**Pseudomonas putida PP_2307 (CHAD domain-containing protein)**

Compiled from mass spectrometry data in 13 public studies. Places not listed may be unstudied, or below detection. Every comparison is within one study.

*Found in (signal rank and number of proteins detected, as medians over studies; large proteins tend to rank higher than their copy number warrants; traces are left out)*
- cultured cells — #1000 of 2000 (13 studies, middle half 900 to 1100)

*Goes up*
- engineered Pseudomonas putida KT2440 strain 2162 cells | fleQ deletion vs parent strain | 1.6x (n=4)
- Pseudomonas putida KT2440 strain HGL0496 cultured in M9 glucose medium | isoprenol vs no isoprenol | 2.2x (n=3)
- Pseudomonas putida KT2440 wild-type strain cultures | acetate vs glucose as carbon source | 7.8x (n=3)
- Pseudomonas putida KT2440 engineered strain 2595 | 24 h vs 8 h in deepwell plates | 1.9x (n=3)
- Pseudomonas putida KT2440 engineered strain 2595 | 48 h vs 8 h in deepwell plates | 2.1x (n=3)
- Pseudomonas putida KT2440 engineered strain 2595 | 48 h vs 8 h in tubes | 2.3x (n=3)
- Pseudomonas putida KT2440 CRISPRi strains engineered for isoprenol production | CRISPRi PP_0813+PP_0814+PP_0815 vs control strain | 1.7x (n=3)

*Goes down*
- engineered Pseudomonas putida KT2440 strain grown in M9 minimal medium | L-malate added to D-alanine vs D-alanine alone | 1.6x (n=3)
- Pseudomonas putida KT2440 CRISPRi strains engineered for isoprenol production | CRISPRi PP_0368+PP_0751+PP_0813 vs control strain | 1.8x (n=3)
- Pseudomonas putida KT2440 CRISPRi strains engineered for isoprenol production | CRISPRi PP_0751+PP_2136 vs control strain | 2.1x (n=3)